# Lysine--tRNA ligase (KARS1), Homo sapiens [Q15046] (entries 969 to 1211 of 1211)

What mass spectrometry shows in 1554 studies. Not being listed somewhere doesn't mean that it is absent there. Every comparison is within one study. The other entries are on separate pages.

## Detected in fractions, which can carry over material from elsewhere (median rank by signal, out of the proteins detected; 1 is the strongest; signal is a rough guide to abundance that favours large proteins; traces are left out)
fibroblasts, organelles (Homo sapiens with Murine respirovirus) [rank 800 of 6700 (1 study)]
HEK293F cells, cytosol [rank 530 of 2900 (1 study)]
Man-13 embryonic stem cells, culture medium [rank 470 of 2300 (1 study)]
MIHA cells, extracellular vesicles [rank 420 of 1800 (1 study)]
K562 cells, mitochondria [rank 550 of 3100 (1 study)]
AC16 cells, extracellular vesicles [rank 440 of 2000 (1 study)]
retinal pigment epithelium, mitochondria-enriched fraction [rank 640 of 4100 (1 study)]
stomach, ultrafiltrate below 10 kDa [rank 410 of 1700 (1 study)]
fibroblasts, culture medium [rank 370 of 1300 (1 study)]
A549 cells, early endosomes (Homo sapiens with Influenza A virus) [rank 870 of 7400 (1 study)]
OVCAR-8 cells, cell surface [rank 370 of 1300 (1 study)]
JEG-3 cells, extracellular vesicles (Homo sapiens with Zika virus) [rank 420 of 1600 (1 study)]
A549 cells, culture medium [rank 550 of 2900 (2 studies, 280 to 820)]
HCT116 cells, extracellular vesicles [rank 440 of 1800 (1 study)]
MDA-MB-231 cells, extracellular vesicles [rank 440 of 1800 (1 study)]
MDA-MB-231 cells, cytosol [rank 680 of 4200 (1 study)]
H1299 cells, nuclear inclusions [rank 620 of 3300 (1 study)]
metastatic melanoma tissue, extracellular vesicles [rank 830 of 6000 (1 study)]
T128 cells, cell surface [rank 560 of 2800 (1 study)]
HIPEC cells, extracellular vesicles (Homo sapiens with Human betaherpesvirus 5) [rank 520 of 2300 (1 study)]
iPSC-derived motor neurons, synaptosomes [rank 640 of 3300 (1 study)]
brain microvascular endothelial cells, extracellular vesicles [rank 430 of 1500 (1 study)]
iPSC-derived cortical neurons, insoluble fraction [rank 640 of 3200 (1 study)]
16HBE14o- cells, microvesicles [rank 700 of 3800 (1 study)]
IMR-90 cells, insoluble fraction [rank 960 of 7300 (1 study)]
HCT116 cells, nucleus [rank 670 of 3500 (1 study)]
COLO 205 cells, extracellular vesicles [rank 540 of 2100 (1 study)]
EBV B lymphoblastoid cells, cell surface [rank 610 of 2700 (1 study)]
iPSC-derived cardiac fibroblast matrix, decellularized extracellular matrix [rank 890 of 5700 (1 study)]
K562 cells, lysosomal insoluble fraction [rank 720 of 3600 (1 study)]
MOLM-14 cells, extracellular vesicles [rank 660 of 2800 (1 study)]
TOM-1 cells, cell surface [rank 600 of 2300 (1 study)]
SEM cells, cell surface [rank 620 of 2400 (1 study)]
umbilical vein endothelial cells, mitochondria (Homo sapiens with Acinetobacter baumannii) [rank 640 of 2600 (1 study)]
HAP1 cells, mitochondria [rank 670 of 2700 (1 study)]
RS4;11 cells, cell surface [rank 660 of 2600 (1 study)]
HEK293T cells, mitochondria [rank 670 of 2700 (2 studies, 550 to 800)]
BxPC-3 cells, culture medium [rank 650 of 2600 (1 study)]
16HBE14o- cells, microvesicles (Homo sapiens with Mycobacteroides abscessus) [rank 880 of 4500 (1 study)]
umbilical vein endothelial cells, mitochondria [rank 700 of 2900 (1 study)]
HIPEC cells, extracellular vesicles [rank 630 of 2200 (1 study)]
A549 cells, late endosomes (Homo sapiens with Influenza A virus) [rank 1100 of 7200 (1 study)]
trophectoderm stem cells, extracellular vesicles [rank 640 of 2300 (1 study)]
REH cells, cell surface [rank 650 of 2300 (1 study)]
HCT116 cells, membranes [rank 760 of 3100 (2 studies, 440 to 1100)]
3D bone model, culture medium [rank 660 of 2300 (1 study)]
PC-3 cells, membranes [rank 960 of 4600 (1 study)]
HCT116 cells, mitochondria [rank 750 of 2700 (1 study)]
MDA-MB-231 cells, membranes [rank 960 of 4300 (1 study)]
virions (Zaire ebolavirus with Homo sapiens) [rank 840 of 3300 (1 study)]
HEK293 cells, chromatin [rank 990 of 4500 (1 study)]
kidney organoids, extracellular matrix [rank 880 of 3500 (1 study)]
foreskin fibroblasts, cytoplasm [rank 1100 of 5900 (1 study)]
NLF cells, plasma membrane [rank 980 of 4300 (1 study)]
virions (Human betaherpesvirus 5 with Homo sapiens) [rank 790 of 2800 (1 study)]
U2OS cells, nucleus [rank 830 of 3100 (1 study)]
SK-N-AS cells, plasma membrane [rank 1000 of 4400 (1 study)]
fetal cortex cerebroids, cellular CHAPS-soluble fraction [rank 810 of 2700 (1 study)]
PC-3 cells, extracellular vesicles [rank 930 of 3600 (1 study)]
K562 cells, lysosomes [rank 950 of 3700 (1 study)]
neuroblastoma xenograft, plasma membrane [rank 1000 of 4400 (1 study)]
bronchial epithelial cells, mucus [rank 990 of 4000 (1 study)]
ASC52telo cells, extracellular vesicles [rank 970 of 3700 (1 study)]
HEK293 cells, mitochondria [rank 850 of 2900 (5 studies, 300 to 1300)]
spinal cord, synaptoneurosomes [rank 1200 of 5500 (1 study)]
LAPC-4 cells, extracellular vesicles [rank 1200 of 5600 (1 study)]
nasal epithelial cells, mucus [rank 1000 of 4000 (1 study)]
HEK293 cells, Sarkosyl-soluble fraction [rank 940 of 3300 (1 study)]
liver, microsomes [rank 1000 of 3800 (1 study)]
NBL-S cells, plasma membrane [rank 1100 of 4800 (1 study)]
fibroblasts, nucleus [rank 1300 of 6600 (1 study)]
HEK293 cells, nucleoplasm [rank 1100 of 4000 (1 study)]
fibroblasts, nucleus (Homo sapiens with Murine respirovirus) [rank 1400 of 6600 (1 study)]
HEK293F cells, microsomes [rank 1000 of 3500 (1 study)]
HEK293T cells, extracellular vesicles [rank 1100 of 4200 (1 study)]
SH-SY5Y cells, plasma membrane [rank 1200 of 4600 (1 study)]
SK-N-BE(2)-C cells, plasma membrane [rank 1300 of 4900 (1 study)]
HEK293F cells, nucleus [rank 1400 of 5100 (1 study)]
glioblastoma cells, mitochondria-associated membranes [rank 1900 of 7500 (1 study)]

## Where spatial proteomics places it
mitochondrion [MRC-5 cells, fibroblasts]

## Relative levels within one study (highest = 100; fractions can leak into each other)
BT-20 cells 100, SUM149PT cells 73, HCC38 cells 70, MCF7 cells 59, down to HCC1419 cells 44
BV-173 cells cell surface 100, TOM-1 cells cell surface 67, EBV B lymphoblastoid cells cell surface 62, SEM cells cell surface 59, down to BEL-1 cells cell surface 40
HEL92.1.7 cells 100, KG-1 cells 95, OCI-AML5 cells 91, RS4;11 cells 90, down to MM6 cells 50
A375 cells 100, RPMI-7951 cells 66, SK-MEL-1 cells 64, SH-4 cells 58, down to SK-MEL-3 cells 30
SU.86.86 cells 100, KYSE-270 cells 74, TT cells 59, COR-L24 cells 26
MKN cells 100, NUGC cells 55, HFE cells 38
U2OS cells 100, HCT116 cells 86, HEK293T cells 61, RPE1 cells 56
HuH-1 cells 100, HepG2 cells 92, Huh7 cells 86, HLF cells 81, down to SNU-387 cells 44
NCI-H2030 cells 100, SK-MEL-147 cells 91, NCI-H1975 cells 87, Jurkat cells 74, down to LPS141 cells 41
SW1990 cells 100, Panc 10.05 cells 83, AsPC-1 cells 72, HPAC cells 62, down to PANC-1 cells 25
HuH-1 cells 100, HepG2 cells 92, Huh7 cells 86, HLF cells 80, down to SNU-387 cells 44
astrocytes 100, GIN8 cells 50, GIN28 cells 45, GIN31 cells 44
PANC-1 cells 100, PANC-1 and stellate cell co-culture 94, pancreatic stellate cells 31
JHOC-5 cells 100, SK-OV-3 cells 99, IGROV1 cells 85, OVSAHO cells 76, down to CaOV3 cells 49
bone marrow reticulocytes 100, reticulocytes 54
fractions of neural stem cells: cytosol 100, whole 91, nucleus 37
MCF10A cells 100, BT-549 cells 82, MDA-MB-231 cells 46
fractions of HEK293T cells: microsomes 100, whole 65, REEP5-positive ER membrane vesicles 40
fractions of HEK293T cells: microsomes 100, whole 59, SEC61b-positive ER membrane vesicles 52
fractions of MDA-MB-231 cells: motile vesicles 100, blebbisomes 98, large extracellular vesicles 48, small extracellular vesicles 46

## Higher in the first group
bone marrow (immature) reticulocytes vs circulating reticulocytes — human bone marrow reticulocytes vs human circulating reticulocytes isolated from peripheral blood — 1.8-fold (n=4)
TNFa-mix vs untreated — human Caco-2 cells — 1.6-fold (n=6)
SARS-CoV-2 infection (24 h) vs mock — human Calu-3 cells — 1.5-fold (n=3)
96 h after BCR stimulation vs before stimulation — primary chronic lymphocytic leukemia B cells from peripheral blood of patients, cultured ex vivo — 1.5-fold (n=6)
colon tumour vs non-tumour mucosa — extracellular vesicles isolated from the interstitium of human colon tissue — 1.5-fold (n=10)
interferon gamma (600 ng/ml, 48 h) vs DMSO vehicle control — colorectal cancer patient-derived organoid cells expanded in culture — 1.7-fold (n=3)
eosinophilic esophagitis vs healthy control — esophageal epithelial biopsies from adults — 2.3-fold (n=10)
JC polyomavirus infection (day 21) vs mock infection — small extracellular vesicles from the supernatant of human iPSC-derived astrocytes — 1.7-fold (n=4)
JC polyomavirus infection (day 28) vs mock infection — small extracellular vesicles from the supernatant of human iPSC-derived astrocytes — 2-fold (n=4)
TNFα and IL-1β stimulation (14 days) vs unstimulated — small extracellular vesicles from the supernatant of human iPSC-derived astrocytes — 2.3-fold (n=5)
IFNγ plus LPS (48 h) vs untreated — macrophages differentiated from human induced pluripotent stem cells — 1.9-fold (n=3)
IFNγ plus LPS vs IL-4 (48 h) — macrophages differentiated from human induced pluripotent stem cells — 1.7-fold (n=3)
chronic BRAF-inhibitor resistant vs parental, both DMSO-treated — human K029A melanoma cells — 1.9-fold (n=3)
M1 macrophages vs monocytes — monocyte-derived myeloid cells from healthy human blood donors vs monocytes from healthy human blood donors — 1.5-fold (n=3)
cisplatin-induced drug-resistant cells vs parental — single human PC3 prostate cancer cells — 1.5-fold (n=72)
7 days after wounding vs 1 day after wounding — full-thickness skin biopsies from leg wounds of healthy older adults — 1.4-fold (n=14)
SW620 vs SW480 cells — human SW620 colorectal adenocarcinoma cells vs human SW480 colorectal adenocarcinoma cells — 1.8-fold (n=3)
TNF plus cycloheximide (24 h) vs before treatment — culture supernatant of human THP-1 cells — 3-fold (n=4)
M1 polarisation (IFN-γ and LPS) vs unpolarised M0 — serum-free conditioned medium from PMA-differentiated human THP-1 macrophages — 1.6-fold (n=3)
etoposide-resistant WERI-ETOR vs parental WERI-RB1 — human WERI-RB1 retinoblastoma cells — 1.5-fold (n=5)

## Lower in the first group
cortical organoids (IDMA medium) vs undifferentiated iPSCs — 10-week cortical organoids differentiated from human induced pluripotent stem cells vs human induced pluripotent stem cells (UCLiOO017-A-1 line) — 2.4-fold (n=3)
cortical organoids (BrainPhys medium) vs undifferentiated iPSCs — 10-week cortical organoids differentiated from human induced pluripotent stem cells vs human induced pluripotent stem cells (UCLiOO017-A-1 line) — 2.3-fold (n=3)
3D bioreactor vs 2D plate culture, supermeres — conditioned medium of human DiFi colorectal cancer cells — 6.3-fold (n=3)
embryoid body differentiation vs undifferentiated stem cells — embryoid bodies differentiated from human H9 embryonic stem cells vs human H9 embryonic stem cells — 1.3-fold (n=3)
neoplastic parenchyma vs histologically healthy acinar parenchyma — microdissected parenchymal regions of pancreas from pancreatic ductal adenocarcinoma patients — 2.2-fold (n=9)
cerebral amyloid angiopathy vs non-demented controls (Braak 0-3) — frontal cortex tissue homogenates from human donors — 1.5-fold (n=5)
CSC-enriched spheroids in serum-free 3D culture vs adherent parental cells in serum-containing medium — human HCT116 colorectal cancer cells — 1.8-fold (n=3)
MRPS31 knockout vs wild type — human HEK293 cells — 1.7-fold (n=4)
day 12 of hepatogenic differentiation vs day 0 undifferentiated — human induced pluripotent stem cells undergoing hepatogenic differentiation — 2.3-fold (n=4)
day 12 of HC3X differentiation vs day 0 undifferentiated — human induced pluripotent stem cells undergoing hepatogenic differentiation — 2.5-fold (n=4)
day 20 of HC3X differentiation vs day 0 undifferentiated — human induced pluripotent stem cells undergoing hepatogenic differentiation — 2.5-fold (n=4)
50 µM mitragynine (24 h) vs DMSO vehicle — human HT-29 colorectal adenocarcinoma cells — 1.5-fold (n=5)
poliovirus (3 h) vs mock — polysomes isolated from human Huh7 cells — 1.7-fold (n=3)
day 7 vs day 0 of differentiation — human imBMEP-A immortalized bone marrow erythroid progenitor cells — 1.6-fold (n=8)
induced hepatocytes vs iPSCs, both control — induced hepatocytes differentiated from human iPSCs in culture vs human induced pluripotent stem cells — 1.7-fold (n=5)
Ngn2-induced neurons (18 days) vs hiPSCs — human hiPSC-derived Ngn2-induced neurons vs human hiPSCs — 2.3-fold (n=2)
day 2 vs day 0 of neuronal differentiation — H9 human embryonic stem cells differentiating into induced neurons by NGN2 induction — 1.4-fold (n=2)
day 4 vs day 0 of neuronal differentiation — H9 human embryonic stem cells differentiating into induced neurons by NGN2 induction — 1.5-fold (n=2)
day 6 vs day 0 of neuronal differentiation — H9 human embryonic stem cells differentiating into induced neurons by NGN2 induction — 1.6-fold (n=2)
day 8 vs day 0 of neuronal differentiation — H9 human embryonic stem cells differentiating into induced neurons by NGN2 induction — 1.9-fold (n=2); this study has 2 more such comparisons
9 days of differentiation vs undifferentiated iPSCs — human iPSC-derived NGN2-induced glial-free excitatory neurons (igNeurons) differentiated from iPSCs — 1.9-fold (n=3)
day 40 neurons vs undifferentiated iPSCs — human iPSC-derived NGN2-induced glial-free excitatory neurons (igNeurons) differentiated from iPSCs — 1.9-fold (n=3)
day 7 of neuronal induction vs undifferentiated iPSCs — human iPSC-derived cells carrying doxycycline-inducible NGN2, cultured feeder-free — 2.4-fold (n=3)
day 14 of neuronal induction vs undifferentiated iPSCs — human iPSC-derived cells carrying doxycycline-inducible NGN2, cultured feeder-free — 1.9-fold (n=3)
day 60 vs day 5 of maturation, cTnC D65A mutant — human iPSC-derived cardiomyocytes — 2-fold (n=3)
day 7 of neuronal differentiation vs undifferentiated iPSCs — human KOLF2.1J iPSCs differentiated into neurons in culture — 2.1-fold (n=5)
day 10 of neuronal differentiation vs undifferentiated iPSCs — human KOLF2.1J iPSCs differentiated into neurons in culture — 2.1-fold (n=5)
day 14 of neuronal differentiation vs undifferentiated iPSCs — human KOLF2.1J iPSCs differentiated into neurons in culture — 1.9-fold (n=5)
day 21 of neuronal differentiation vs undifferentiated iPSCs — human KOLF2.1J iPSCs differentiated into neurons in culture — 1.8-fold (n=5)
day 28 of neuronal differentiation vs undifferentiated iPSCs — human KOLF2.1J iPSCs differentiated into neurons in culture — 1.6-fold (n=5)
day 5 vs day 0 of doxycycline-induced NGN3 differentiation — human NGN3-inducible iPSC-derived neurons (NGN3m line) differentiated in culture — 1.6-fold (n=3)
HSV-1 (MOI 0.1, 5 days) vs mock infection — human iPSC-derived (KOLF2.1J) neurons differentiated for 21 days — 1.5-fold (n=3)
day 7 of differentiation vs day 0 iPSCs — human Ff-I01 iPSCs differentiated into hepatocyte-like cells in 2D culture — 1.3-fold (n=3)
day 9 of differentiation vs day 0 iPSCs — human Ff-I01 iPSCs differentiated into hepatocyte-like cells in 2D culture — 1.5-fold (n=3)
day 11 of differentiation vs day 0 iPSCs — human Ff-I01 iPSCs differentiated into hepatocyte-like cells in 2D culture — 1.6-fold (n=3)
day 13 of differentiation vs day 0 iPSCs — human Ff-I01 iPSCs differentiated into hepatocyte-like cells in 2D culture — 1.7-fold (n=3); this study has 2 more such comparisons
apical-out suspension culture vs Matrigel culture, both in differentiation medium for 6 days — human jejunal enteroids derived from adult stem cells — 1.8-fold (n=4)
hepatocellular carcinoma vs intrahepatic cholangiocarcinoma on normal liver — fresh-frozen tumour tissue from patients with liver or bile duct cancers — 2.2-fold (n=6)
day 15 of differentiation vs day 0, wild type — human LUHMES cells differentiated towards neurons in culture — 1.7-fold (n=3)
CL1-5 cell line vs CL1-0 cell line — membrane proteins from human lung adenocarcinoma cell lines — 2.3-fold (n=3)
long-term estrogen-deprived (LTED) vs parental, both serum-starved and unstimulated — human MCF7 breast cancer cells — 1.5-fold (n=3)
long-term estrogen-deprived (LTED) cells in their own estrogen-free medium vs parental cells in normal medium — human MCF7 breast cancer cells — 1.8-fold (n=3)
long-term estrogen deprivation vs parental regular medium — human MCF7 breast cancer cells — 1.7-fold (n=3)
palbociclib (7 days) vs DMSO, in serum-containing medium — human MDA-MB-231 breast cancer cells — 1.3-fold (n=2)
MDA-MB-231 triple-negative breast cancer cells vs non-tumorigenic MCF-10A cells — human MDA-MB-231 breast cancer cells vs human MCF-10A breast epithelial cells — 2.2-fold (n=9)
wild-type COX4I1 cDNA vs empty vector — mitochondria isolated from COX4I1-knockout human MOLM-13 leukemia cells — 1.5-fold (n=3)
acinar cell carcinoma vs normal — formalin-fixed paraffin-embedded pancreas tissue from people — 1.8-fold (n=9)
pancreatoblastoma vs normal — formalin-fixed paraffin-embedded pancreas tissue from people — 1.9-fold (n=9)
pancreatic ductal adenocarcinoma vs normal — formalin-fixed paraffin-embedded pancreas tissue from people — 1.7-fold (n=9)
500 nM brequinar (7 days) vs DMSO — human PaTu-8902 pancreatic cancer cells — 1.5-fold (n=3)
5 uM brequinar (7 days) vs DMSO — human PaTu-8902 pancreatic cancer cells — 1.5-fold (n=3)
PC3 prostate cancer cells vs benign RWPE-1 cells, both in MEM — human PC3 prostate cancer cells vs human RWPE-1 benign prostate epithelial cells — 1.6-fold (n=3)
day 8 vs day 0 of neuronal induction, 2D culture — human ReNcell neural stem cells differentiated into neurons — 1.3-fold (n=2)
day 18 vs day 0 of neuronal induction, 2D culture — human ReNcell neural stem cells differentiated into neurons — 1.4-fold (n=2)
day 8 vs day 0 of neuronal induction, 3D culture — human ReNcell neural stem cells differentiated into neurons — 1.3-fold (n=2)
day 18 vs day 0 of neuronal induction, 3D culture — human ReNcell neural stem cells differentiated into neurons — 1.4-fold (n=2)
differentiated vs undifferentiated, wild type — human SH-SY5Y neuroblastoma cells — 1.5-fold (n=3)
oxaliplatin vs untreated, both with scramble siRNA — human SW620 colorectal cancer cells — 2-fold (n=3)
oxaliplatin vs untreated, both with OGT knockdown — human SW620 colorectal cancer cells — 1.7-fold (n=3)
Sertoli cell only syndrome vs obstructive azoospermia with normal spermatogenesis — formalin-fixed paraffin-embedded testis biopsies from men with azoospermia — 1.5-fold (n=9)

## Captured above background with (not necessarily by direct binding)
FLAG-Usp25 pull-down vs FLAG tag alone, both infected with influenza A H1N1pdm virus — anti-FLAG pull-downs from human A549 cells — 2.3-fold (n=3)
p62 pull-down vs IgG control, untreated cells — anti-p62 immunoprecipitates from human A549 cells vs IgG control immunoprecipitates from human A549 cells — 11-fold (n=4)
nanoparticle set A enrichment vs no nanoparticles — human cerebrospinal fluid peptides in the flow-through of mixed-mode anion exchange glycopeptide enrichment — quantified only in Nanoparticle A (n=2)
nanoparticle set B enrichment vs no nanoparticles — human cerebrospinal fluid peptides in the flow-through of mixed-mode anion exchange glycopeptide enrichment — quantified only in Nanoparticle B (n=2)
IL-23alpha co-IP vs empty vector, both UV-irradiated — co-immunoprecipitates from transfected human cells — 2.7-fold (n=3)
modified AMANZI A RNA pull-down vs sense control RNA pull-down — RNA pull-downs from nuclear extract of human cultured cells — quantified only in AMANZI A modified (n=3)
unmodified AMANZI A RNA pull-down vs sense control RNA pull-down — RNA pull-downs from nuclear extract of human cultured cells — quantified only in AMANZI A unmodified (n=3)
AMANZI G RNA pull-down vs sense control RNA pull-down — RNA pull-downs from nuclear extract of human cultured cells — quantified only in AMANZI G (n=3)
Sid bait pull-down vs resin without bait, untreated cells — Sid-bait resin pull-downs from human cultured cells — 8.1-fold (n=3)
Sid bait pull-down vs resin without bait, monensin-treated cells — Sid-bait resin pull-downs from human cultured cells — 6.3-fold (n=3)
FLAG-TurboID-UPF1 vs FLAG-TurboID alone, in SMG7 knockout cells with SMG5 knockdown — streptavidin pull-downs of biotinylated proteins from human Flp-In T-REx 293 cells expressing FLAG-TurboID constructs — quantified only in UPF1 KO+SMG5 KD (n=3)
HUWE1 pull-down vs IgG control, parental cells — immunoprecipitates from parental human HCT116 cells — quantified only in Parental HUWE1 IP (n=3)
DDX5 IP vs IgG IP, mock-infected — anti-DDX5 immunoprecipitates from human HCT116 cells — quantified only in Mock DDX5 (n=2)
wild-type iRhom2-3xHA pull-down vs GFP control — anti-HA immunoprecipitates from human HEK293 cells stably expressing GFP or HA-tagged mouse iRhom2 — quantified only in wild-type iRhom2 (n=3)
wild-type FUBI-eS30-StHA pull-down vs HASt-GFP pull-down — StrepTactin pull-downs from human HEK293 Flp-In T-REx cells — quantified only in FUBI-eS30 WT (n=3)
GFP-FIP200 pull-down vs GFP alone, EBSS starvation for 2 h — GFP-Trap pull-downs from doxycycline-induced human Flp-In T-REx 293 cells — 5.7-fold (n=3)
wild-type HA-N-MYC pull-down vs control pull-down — anti-HA pull-downs from human HEK293 cells — 2.3-fold (n=2)
P44L HA-N-MYC pull-down vs control pull-down — anti-HA pull-downs from human HEK293 cells — 2.8-fold (n=2)
APEX2-ULK1 vs APEX2 alone, both with non-targeting siRNA — APEX2 proximity-labelling streptavidin pull-downs from human HEK293 Flp-In T-REx cells — 3.3-fold (n=3)
anti-CCT3 IP vs mock IgG IP, cytoplasmic fraction — pull-downs from the cytoplasmic fraction of DSP-crosslinked human HEK293-F cells — quantified only in cytoplasm CCT3 (n=4)
wild-type eGFP-FUS co-IP vs FLAG-eGFP control co-IP — anti-GFP co-IPs from human HEK293T cells expressing eGFP-tagged proteins — quantified only in WT FUS (n=3)
P525L eGFP-FUS co-IP vs FLAG-eGFP control co-IP — anti-GFP co-IPs from human HEK293T cells expressing eGFP-tagged proteins — quantified only in P525L FUS (n=3)
anti-GFP vs anti-IgG pull-down, cells expressing GFP — immunoprecipitates from human HEK293T cells — 5.8-fold (n=3)
anti-GFP vs anti-IgG pull-down, cells expressing GFP-SPP — immunoprecipitates from human HEK293T cells — quantified only in anti-GFP, GFP-SPP (n=3)
anti-GFP vs anti-IgG pull-down, cells expressing mRFP-Q74 and GFP — immunoprecipitates from human HEK293T cells — 7.6-fold (n=3)
anti-GFP vs anti-IgG pull-down, cells expressing mRFP-Q74 and GFP-SPP — immunoprecipitates from human HEK293T cells — 9.1-fold (n=3)
AIFM1-HA pull-down vs mock — anti-HA pull-downs from human HEK293T AIFM1 knockout cells — 11-fold (n=4)
AKAP2 pull-down vs empty vector pull-down — Strep-Tactin pull-downs from human HEK293T cells — 2.6-fold (n=3)
BBS6-GFP pull-down vs GFP alone — anti-GFP pull-downs from human HEK293T cells transfected with GFP constructs — 2.8-fold (n=4)
anti-HIC1 pull-down vs IgG control pull-down at 24 h — induced regulatory T cells differentiated in culture from human umbilical cord blood CD4+ T cells — 2100-fold (n=9)
anti-BOLL pull-down vs IgG control pull-down — immunoprecipitates from oocyte-like cells differentiated from human H9 embryonic stem cells with BMP4 and BOLL overexpression — 14-fold (n=2)
vA-202 lncRNA pull-down vs beads-only control — streptavidin bead pull-downs from human ovarian cancer epithelial cell lysate — quantified only in vA-202 RNA (n=3)
ZBTB48 ChIP vs IgG ChIP — anti-telomere-factor ChIP pull-downs of crosslinked chromatin from human U2OS cells — 2-fold (n=4)

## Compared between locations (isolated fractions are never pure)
heparin cation exchange peak vs protein extract — guanidine-HCl extracts of thoracic aortic aneurysm tissue from patients — 3.7-fold higher (n=4)
density fraction 8 vs fraction 1 — extracellular vesicles isolated by density gradient from postmortem brain tissue of individuals with Alzheimer's disease — 2.5-fold higher (n=5)
cancer-associated fibroblasts vs cancer cell lines — Homo sapiens — 1.9-fold lower (n=3)
P1 subpopulation vs unfractionated bulk sEVs — Homo sapiens cardiac progenitor cells extracellular vesicles — 1.8-fold lower (n=4)
supermeres vs extracellular vesicle pellet, 2D culture — conditioned medium of human DiFi colorectal cancer cells — 2.7-fold higher (n=3)
supermeres vs extracellular vesicle pellet, 3D culture — conditioned medium of human DiFi colorectal cancer cells — 3.6-fold lower (n=3)
fibroblasts vs iPSCs — Homo sapiens — 1.3-fold lower (n=3)
nuclear vs cytoplasmic fraction, mock-infected — Homo sapiens foreskin fibroblasts — 2.4-fold lower (n=3)
tumor cell regions vs cancer-associated fibroblast regions — Homo sapiens — 1.7-fold higher (n=3)
nuclear fraction vs cytoplasmic fraction — Homo sapiens HEK293F cells — 2.9-fold lower (n=4)
microsomes vs cell lysate — human HEK293T cells expressing cleavable epitope-tagged REEP5 — 1.5-fold higher (n=3)
microsomes vs cell lysate — human HEK293T cells expressing cleavable epitope-tagged SEC61b — 1.6-fold higher (n=3)
neurites vs somata, wild-type ZNF804A — Homo sapiens iPSC-derived cortical neurons — 1.5-fold lower (n=5)
100,000 g pellet vs 10,000 g pellet — extracellular vesicles from conditioned medium of human Jurkat cells — 1.6-fold lower (n=3)
liver sinusoidal endothelial cells vs hepatocytes — Homo sapiens — 2.3-fold higher (n=3)
MCF-7 vs HEK293 cells — Homo sapiens — 2.1-fold higher (n=3)
MoVes vs small EVs — extracellular vesicles from human MDA-MB-231 breast cancer cells — 2.2-fold higher (n=3)
nucleus vs whole cell input — human neural stem cells — 2.4-fold lower (n=4)
nucleus vs cytosol — human neural stem cells — 2.7-fold lower (n=4)
islets vs exocrine tissue, non-pregnant — Homo sapiens — 1.7-fold lower (n=6)
stroma vs tumor epithelium — Homo sapiens — 1.8-fold lower (n=15)
PC3 vs 22RV1 cells, both vehicle controls in full medium — Homo sapiens — 1.7-fold higher (n=2)
SCC-25 cells vs HSC-6 cells — Homo sapiens — 1.7-fold lower (n=3)
small extracellular vesicles vs cell lysate — human SW480 colorectal cancer cells — 62-fold lower (n=3)
large extracellular vesicles vs cell lysate — human SW480 colorectal cancer cells — 15-fold lower (n=3)
small membrane-bound remnants vs cell lysate — human SW480 colorectal cancer cells — 4-fold lower (n=3)
small extracellular vesicles vs cell lysate — human SW620 colorectal cancer cells — 63-fold lower (n=3)
large extracellular vesicles vs cell lysate — human SW620 colorectal cancer cells — 5.9-fold lower (n=3)

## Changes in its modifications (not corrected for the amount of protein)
K36 acetylation (Q15046): KANSL2 knockout vs wild type — human JJN3 multiple myeloma cells — 1.4-fold higher (n=4)
S596 phosphorylation (Q15046): MRTX1257 (24 h) vs DMSO — human MIA PaCa-2 pancreatic cancer cells — 1.4-fold higher (n=4)